DEX1 (Protein DEFECTIVE IN EXINE FORMATION 1) in Arabidopsis thaliana

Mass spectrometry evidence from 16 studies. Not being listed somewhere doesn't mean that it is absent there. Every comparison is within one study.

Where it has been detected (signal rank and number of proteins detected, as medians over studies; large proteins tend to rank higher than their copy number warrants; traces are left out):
- seed — no. 2800 of 7800 (1 study)
- cell suspension culture — no. 2300 of 4800 (1 study)
- seedling — no. 2700 of 5400 (4 studies, 2100 to 4300)
- leaf epidermis — no. 2300 of 3700 (1 study)
- whole plant — no. 3900 of 8400 (2 studies, 2900 to 4900)
- leaf — no. 2900 of 4300 (1 study)
- root — no. 4400 of 7600 (3 studies, 3600 to 5200)

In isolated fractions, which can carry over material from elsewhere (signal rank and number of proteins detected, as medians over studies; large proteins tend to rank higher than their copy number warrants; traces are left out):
- seed, monosomes — no. 1200 of 6300 (1 study)
- inflorescence, nuclei-enriched extract — no. 940 of 3200 (1 study)

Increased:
- seeds of Arabidopsis thaliana accession Cvi-0 vs seeds of Arabidopsis thaliana accession Col-0; Cvi-0 vs Col-0, imbibed seeds, monosomal fraction: 2.2× (n=3)
- seedlings of Arabidopsis thaliana Col-0; 150 mM NaCl for 2 days vs untreated, in Col-0: 2.2× (n=3)

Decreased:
- seeds of Arabidopsis thaliana accession Col-0; imbibed (48 h) vs after-ripened seeds, monosomal fraction: 4.6× (n=3)
- seeds of Arabidopsis thaliana accession Cvi-0; imbibed (48 h) vs after-ripened seeds, monosomal fraction: 2.7× (n=3)
- whole seedlings of Arabidopsis thaliana Col-0 grown 3 days in the dark; 24 h white light vs 0 h (etiolated): 1.6× (n=3)
- whole seedlings of Arabidopsis thaliana Col-0 grown 3 days in the dark; 48 h white light vs 0 h (etiolated): 1.8× (n=3)
- whole seedlings of Arabidopsis thaliana Col-0 grown 3 days in the dark; 72 h white light vs 0 h (etiolated): 3.5× (n=3)
- whole seedlings of Arabidopsis thaliana Col-0 grown 3 days in the dark; 96 h white light vs 0 h (etiolated): 3.5× (n=3)
- Arabidopsis thaliana plants; nitrogen starvation vs control with nitrogen, in atg5 knockout: 1.5× (n=4)